# Oryza sativa OsJ_04870 Actin

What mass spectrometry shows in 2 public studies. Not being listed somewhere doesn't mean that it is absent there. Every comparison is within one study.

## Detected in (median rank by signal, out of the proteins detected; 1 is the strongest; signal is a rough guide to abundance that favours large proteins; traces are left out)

- seed; rank 1000 of 6000 (1 study)
- leaf; rank 1200 of 7700 (2 studies, 910 to 1500)

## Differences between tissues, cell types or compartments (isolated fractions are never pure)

- Oryza sativa; seed vs leaf: 1.8-fold higher (n=3)